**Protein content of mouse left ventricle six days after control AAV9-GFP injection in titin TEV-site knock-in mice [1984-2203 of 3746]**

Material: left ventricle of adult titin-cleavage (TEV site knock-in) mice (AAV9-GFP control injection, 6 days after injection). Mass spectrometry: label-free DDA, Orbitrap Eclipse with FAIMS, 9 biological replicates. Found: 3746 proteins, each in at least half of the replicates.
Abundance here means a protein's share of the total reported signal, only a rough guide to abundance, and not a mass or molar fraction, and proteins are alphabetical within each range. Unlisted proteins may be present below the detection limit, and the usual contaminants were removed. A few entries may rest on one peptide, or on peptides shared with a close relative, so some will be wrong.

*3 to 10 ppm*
symbol,accession,protein name
Abcc1,O35379,Multidrug resistance-associated protein 1
Acot1,O55137,Acyl-coenzyme A thioesterase 1
Actn3,O88990,Alpha-actinin-3
Agpat1,O35083,1-acyl-sn-glycerol-3-phosphate acyltransferase alpha
Aip,O08915,AH receptor-interacting protein
Akr1b8,P45377,Aldose reductase-related protein 2
Akt2,F8WHG5,Non-specific serine/threonine protein kinase
Alkbh7,Q9D6Z0,"Alpha-ketoglutarate-dependent dioxygenase alkB homolog 7, mitochondrial"
Alyref,O08583,THO complex subunit 4
Ap3b1,Q9Z1T1,AP-3 complex subunit beta-1
Ap3m1,Q9JKC8,AP-3 complex subunit mu-1
Api5,O35841,Apoptosis inhibitor 5
Aplp2,Q60709,Amyloid-like protein 2
Arf1,P84078,ADP-ribosylation factor 1
Arf6,P62331,ADP-ribosylation factor 6
Arpc1a,Q9R0Q6,Actin-related protein 2/3 complex subunit 1A
Atox1,O08997,Copper transport protein ATOX1
Atp13a1,Q9EPE9,Endoplasmic reticulum transmembrane helix translocase
Atp2b1,G5E829,Plasma membrane calcium-transporting ATPase 1
Bclaf1,A0A087WRF8,Bcl-2-associated transcription factor 1
Bicd2,D3Z390,Protein bicaudal D homolog 2
Bpgm,P15327,Bisphosphoglycerate mutase
Bub3,A0A140LHA2,Mitotic checkpoint protein BUB3
C4b,P01029,Complement C4-B
Carm1,Q9WVG6,Histone-arginine methyltransferase CARM1
Ccar1,Q8CH18,Cell division cycle and apoptosis regulator protein 1
Celf1,P28659,CUGBP Elav-like family member 1
Celf2,Q9Z0H4,CUGBP Elav-like family member 2
Chd4,E9QAS5,DNA helicase
Chmp4b,Q9D8B3,Charged multivesicular body protein 4b
Cnih4,Q9CX13,Protein cornichon homolog 4
Coa7,Q921H9,Cytochrome c oxidase assembly factor 7
Cog1,Q9Z160,Conserved oligomeric Golgi complex subunit 1
Commd2,Q8BXC6,COMM domain-containing protein 2
Cops7a,D3Z440,COP9 signalosome complex subunit 7a
Cox11,Q6P8I6,"Cytochrome c oxidase assembly protein COX11, mitochondrial"
Cpe,Q00493,Carboxypeptidase E
Csnk2a2,O54833,Casein kinase II subunit alpha'
Cutc,D3YY50,Copper homeostasis protein cutC homolog
Dctn3,Q9Z0Y1,Dynactin subunit 3
Ddc,O88533,Aromatic-L-amino-acid decarboxylase
Ddo,Q922Z0,D-aspartate oxidase
Ddx17,Q501J6,Probable ATP-dependent RNA helicase DDX17
Ddx42,Q810A7,ATP-dependent RNA helicase DDX42
Ddx6,P54823,Probable ATP-dependent RNA helicase DDX6
Dhx15,O35286,ATP-dependent RNA helicase DHX15
Dip2c,E9PWR4,Disco-interacting protein 2 homolog C
Dnajc3,Q91YW3,DnaJ homolog subfamily C member 3
Dnlz,Q9D113,DNL-type zinc finger protein
Dpp4,P28843,Dipeptidyl peptidase 4
Dtd1,Q9DD18,D-aminoacyl-tRNA deacylase 1
Dynlt1a,A0A338P7B7,Dynein light chain Tctex-type 1A
Ece1,Q4PZA2,Endothelin-converting enzyme 1
Eef1akmt1,A0A0D2X7Z2,EEF1A lysine methyltransferase 1
Egfr,Q01279,Epidermal growth factor receptor
Eif2a,Q8BJW6,Eukaryotic translation initiation factor 2A
Eif4e3,Q9DBB5,Eukaryotic translation initiation factor 4E type 3
Elavl1,P70372,ELAV-like protein 1
Entpd2,O55026,Ectonucleoside triphosphate diphosphohydrolase 2
Epb41l2,O70318,Band 4.1-like protein 2
Ergic1,A0A494BAK4,Endoplasmic reticulum-Golgi intermediate compartment protein 1
Eri3,A0A0R4J1R9,ERI1 exoribonuclease 3
Exoc5,Q3TPX4,Exocyst complex component 5
FAM120A,Q6A0A9,Constitutive coactivator of PPAR-gamma-like protein 1
Fdx2,Q9CPW2,"Ferredoxin-2, mitochondrial"
Fgl2,P12804,Fibroleukin
Fhl3,F2Z455,Four and a half LIM domains protein 3
Fn3krp,Q8K274,Ketosamine-3-kinase
Fry,E9Q8I9,Protein furry homolog
Fundc1,Q9DB70,FUN14 domain-containing protein 1
Fxr2,Q6P5B5,Fragile X mental retardation syndrome-related protein 2
Fyn,P39688,Tyrosine-protein kinase Fyn
Ganc,Q8BVW0,Neutral alpha-glucosidase C
Gatc,Q8CBY0,"Glutamyl-tRNA(Gln) amidotransferase subunit C, mitochondrial"
Gbp6,A0A0G2JDV3,Guanylate-binding protein 6
Gclm,O09172,Glutamate--cysteine ligase regulatory subunit
Git1,Q68FF6,ARF GTPase-activating protein GIT1
Gm4841,E9QAA8,Interferon-gamma-inducible GTPase Ifgga3 protein
Gnao1,P18872,Guanine nucleotide-binding protein G(o) subunit alpha
Gss,P51855,Glutathione synthetase
Gstt3,Q99L20,Glutathione S-transferase theta-3
Hars2,Q99KK9,"Histidine--tRNA ligase, mitochondrial"
Hmbs,P22907,Porphobilinogen deaminase
Hnrnph3,D3Z3N4,Heterogeneous nuclear ribonucleoprotein H3
Hnrnpul2,Q00PI9,Heterogeneous nuclear ribonucleoprotein U-like protein 2
Hsd17b12,O70503,Very-long-chain 3-oxoacyl-CoA reductase
Igkv1-133,A0A0B4J1H8,Immunoglobulin kappa variable 1-133
Ilf3,A0A1L1SSU8,Interleukin enhancer-binding factor 3
Impdh2,P24547,Inosine-5'-monophosphate dehydrogenase 2
Inpp1,P49442,Inositol polyphosphate 1-phosphatase
Kif13a,F8VQ75,Kinesin-like protein KIF13A
Kpna1,Q60960,Importin subunit alpha-5
Lancl2,F6RJV6,LanC-like protein 2
Lhpp,Q9D7I5,Phospholysine phosphohistidine inorganic pyrophosphate phosphatase
Lmod2,Q3UHZ5,Leiomodin-2
Lpin1,A0A5F8MPG1,Phosphatidate phosphatase
Lrrc1,Q80VQ1,Leucine-rich repeat-containing protein 1
Lrrc10,Q8K3W2,Leucine-rich repeat-containing protein 10
Lzic,Q8K3C3,Protein LZIC
Macroh2a2,Q8CCK0,Core histone macro-H2A.2
Map2k3,O09110,Dual specificity mitogen-activated protein kinase kinase 3
Mcrip2,Q9CQB2,MAPK regulated corepressor interacting protein 2
Mecp2,D3YY81,Methyl-CpG-binding protein 2
Med16,Q6PGF3,Mediator of RNA polymerase II transcription subunit 16
Mesd,D3YVR4,LDLR chaperone MESD
Mlec,Q6ZQI3,Malectin
Mlf1,Q9QWV4,Myeloid leukemia factor 1
Mmrn2,A6H6E2,Multimerin-2
Mogs,Q80UM7,Mannosyl-oligosaccharide glucosidase
Mpv17,F8WHT5,Protein Mpv17
Mrpl19,Q9D338,Large ribosomal subunit protein bL19m
Mrpl21,Q9D1N9,Large ribosomal subunit protein bL21m
Mrpl4,Q9DCU6,Large ribosomal subunit protein uL4m
Mrpl49,Q9CQ40,Large ribosomal subunit protein mL49
Mrpl50,Q8VDT9,Large ribosomal subunit protein mL50
Mrpl53,Q9D1H8,Large ribosomal subunit protein mL53
Mtus2,Q3UHD3,Microtubule-associated tumor suppressor candidate 2 homolog
Myo3b,Q1EG27,Myosin-IIIb
Napa,Q9DB05,Alpha-soluble NSF attachment protein
Ncstn,P57716,Nicastrin
Ndufaf1,A2AQ17,"Complex I intermediate-associated protein 30, mitochondrial"
Nedd8,P29595,Ubiquitin-like protein NEDD8
Nfix,E9PUH7,Nuclear factor 1
Nono,Q99K48,Non-POU domain-containing octamer-binding protein
Nop58,A0A0A0MQ76,Nucleolar protein 58
Nt5c1a,A3KFX0,Cytosolic 5'-nucleotidase 1A
Nt5c3b,Q3UFY7,7-methylguanosine phosphate-specific 5'-nucleotidase
Nup133,Q8R0G9,Nuclear pore complex protein Nup133
Nup155,Q99P88,Nuclear pore complex protein Nup155
Nup93,Q8BJ71,Nuclear pore complex protein Nup93
Ogt,Q8CGY8,UDP-N-acetylglucosamine--peptide N-acetylglucosaminyltransferase 110 kDa subunit
P4ha2,Q5SX75,Procollagen-proline 4-dioxygenase
Pdia4,A0A0R4J0Z1,Protein disulfide-isomerase A4
Pdpk1,Q9Z2A0,3-phosphoinositide-dependent protein kinase 1
Pecr,Q99MZ7,Peroxisomal trans-2-enoyl-CoA reductase
Pepd,Q11136,Xaa-Pro dipeptidase
Pfas,Q5SUR0,Phosphoribosylformylglycinamidine synthase
Phyh,O35386,"Phytanoyl-CoA dioxygenase, peroxisomal"
Plek,Q9JHK5,Pleckstrin
Plin5,Q8BVZ1,Perilipin-5
Plpbp,Q9Z2Y8,Pyridoxal phosphate homeostasis protein
Plpp3,Q99JY8,Phospholipid phosphatase 3
Plxnb2,B2RXS4,Plexin-B2
Pnn,Q3TUQ5,Pinin
Pofut1,A2AMC3,GDP-fucose protein O-fucosyltransferase 1
Ppfibp1,Q8C8U0,Liprin-beta-1
Ppie,Q9QZH3,Peptidyl-prolyl cis-trans isomerase E
Ppme1,Q8BVQ5,Protein phosphatase methylesterase 1
Ppp1r14b,Q62084,Protein phosphatase 1 regulatory subunit 14B
Ppp2ca,P63330,Serine/threonine-protein phosphatase 2A catalytic subunit alpha isoform
Prkca,P20444,Protein kinase C alpha type
Prkra,Q9WTX2,Interferon-inducible double-stranded RNA-dependent protein kinase activator A
Prph,G5E846,Peripherin
Prxl2a,Q9CYH2,Peroxiredoxin-like 2A
Psap,K3W4L3,Prosaposin
Psip1,Q99JF8,PC4 and SFRS1-interacting protein
Psma5,Q9Z2U1,Proteasome subunit alpha type-5
Psmd5,Q8BJY1,26S proteasome non-ATPase regulatory subunit 5
Pycr3,Q9DCC4,Pyrroline-5-carboxylate reductase 3
Qrsl1,Q9CZN8,"Glutamyl-tRNA(Gln) amidotransferase subunit A, mitochondrial"
Rab6a,P35279,Ras-related protein Rab-6A
Rap1gds1,E9Q912,Rap1 GTPase-GDP dissociation stimulator 1
Rars2,Q3U186,"Probable arginine--tRNA ligase, mitochondrial"
Rbm39,Q8VH51,RNA-binding protein 39
Rbm8a,A0A0G2JFX7,RNA-binding protein 8A
Rbpms,T1ECW4,RNA-binding protein with multiple-splicing
Rheb,Q921J2,GTP-binding protein Rheb
Rimoc1,Q8BR90,RAB7A-interacting MON1-CCZ1 complex subunit 1
Rmnd1,Q8CI78,Required for meiotic nuclear division protein 1 homolog
Rnaset2b,A0A338P7E3,Ribonuclease T2-B
Romo1,P60603,Reactive oxygen species modulator 1
Rps6ka3,B1AXN9,Non-specific serine/threonine protein kinase
Rtel1,Q0VGM9,Regulator of telomere elongation helicase 1
Sdhaf2,A0A494B9B9,"Succinate dehydrogenase assembly factor 2, mitochondrial"
Sec13,Q9D1M0,Protein SEC13 homolog
Sec61a1,P61620,Protein transport protein Sec61 subunit alpha isoform 1
Seh1l,Q8R2U0,Nucleoporin SEH1
Selenom,Q8VHC3,Selenoprotein M
Serpina1e,Q00898,Alpha-1-antitrypsin 1-5
Sik3,Q6P4S6,Serine/threonine-protein kinase SIK3
Slc12a4,Q9JIS8,Solute carrier family 12 member 4
Slc25a24,Q8BMD8,Mitochondrial adenyl nucleotide antiporter SLC25A24
Slc34a1,Q9D2V6,Na(+)-dependent phosphate cotransporter 2A
Slk,O54988,STE20-like serine/threonine-protein kinase
Snx27,Q3UHD6,Sorting nexin-27
Sord,Q64442,Sorbitol dehydrogenase
Sparc,A0A1L1SSH9,Osteonectin
Spcs2,A0A140LJG6,Microsomal signal peptidase 25 kDa subunit
Srsf5,O35326,Serine/arginine-rich splicing factor 5
Ssr1,A0A286YDB7,Signal sequence receptor subunit alpha
Steap4,Q923B6,Metalloreductase STEAP4
Sugt1,Q9CX34,Protein SGT1 homolog
Syap1,Q9D5V6,Synapse-associated protein 1
Tardbp,Q8R0B4,TAR DNA-binding protein 43
Tars3,Q8BLY2,"Threonine--tRNA ligase 2, cytoplasmic"
Tecr,Q52L67,Gpsn2 protein
Thop1,A0A0R4IZY0,Thimet oligopeptidase
Timm10b,A0A1B0GSU2,Mitochondrial import inner membrane translocase subunit Tim10 B
Tinagl1,Q99JR5,Tubulointerstitial nephritis antigen-like
Tm9sf2,P58021,Transmembrane 9 superfamily member 2
Tnpo2,E9PV58,Transportin-2
Tns2,Q8CGB6,Tensin-2
Tpp1,O89023,Tripeptidyl-peptidase 1
Tpr,Q7M739,Nucleoprotein TPR
Tstd3,Q9D0B5,Thiosulfate sulfurtransferase/rhodanese-like domain-containing protein 3
Ttll12,Q3UDE2,Tubulin--tyrosine ligase-like protein 12
Ube2b,P63147,Ubiquitin-conjugating enzyme E2 B
Ube3b,Q9ES34,Ubiquitin-protein ligase E3B
Ube3c,Q80U95,Ubiquitin-protein ligase E3C
Ubqln1,Q8R317,Ubiquilin-1
Ubr2,Q6WKZ8,E3 ubiquitin-protein ligase UBR2
Ucp3,P56501,Putative mitochondrial transporter UCP3
Vat1,Q62465,Synaptic vesicle membrane protein VAT-1 homolog
Vps28,Q9D1C8,Vacuolar protein sorting-associated protein 28 homolog
Vps37c,Q8R105,Vacuolar protein sorting-associated protein 37C
Wbp2,P97765,WW domain-binding protein 2
Wdr26,E0CYH4,WD repeat-containing protein 26
Wipi1,B1AT64,WD repeat domain phosphoinositide-interacting protein 1
Yars1,Q91WQ3,"Tyrosine--tRNA ligase, cytoplasmic"
Yme1l1,O88967,ATP-dependent zinc metalloprotease YME1L1